Tsta3, GDP-4-keto-6-deoxy-D-mannose-3,5-epimerase-4-reductase, Rattus norvegicus

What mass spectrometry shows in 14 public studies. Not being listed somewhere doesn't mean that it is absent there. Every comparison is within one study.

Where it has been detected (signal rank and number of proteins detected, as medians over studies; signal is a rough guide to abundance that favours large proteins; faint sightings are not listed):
• spermatids; #130 of 4200 (1 study)
• spermatocytes; #190 of 4300 (1 study)
• Sertoli cells; #380 of 4400 (1 study)
• colon; #440 of 1800 (1 study)
• thymus; #670 of 3800 (1 study)
• neurointermediate lobe of pituitary; #2000 of 7400 (2 studies, 1700 to 2300)
• oligodendrocyte precursor cells; #1500 of 3400 (1 study)
• left atrium; #2300 of 5600 (1 study)
• primitive heart tube; #2600 of 7100 (1 study)
• heart primordium; #2600 of 7200 (1 study)
• right atrium; #2400 of 5700 (1 study)
• right ventricle; #2300 of 5300 (1 study)
• cardiomyocytes; #2400 of 5500 (1 study)
• left ventricle; #2500 of 5400 (1 study)
• PC12 cells; #2000 of 3600 (1 study)
• heart left ventricle; #2000 of 3300 (1 study)
• heart; #3900 of 6700 (1 study)

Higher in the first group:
• 3 days of differentiation vs undifferentiated myoblasts — membrane-enriched fraction of rat L6 myoblast cell line differentiated into myotubes — 1.6-fold (n=3)
• 7-day myotubes vs undifferentiated myoblasts — membrane-enriched fraction of rat L6 myoblast cell line differentiated into myotubes — 2.4-fold (n=3)

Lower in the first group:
• bile acid diet (1% w/w, 10 days) vs control diet — colonic epithelial cells isolated from male Wistar Munich rats — 1.4-fold (n=5)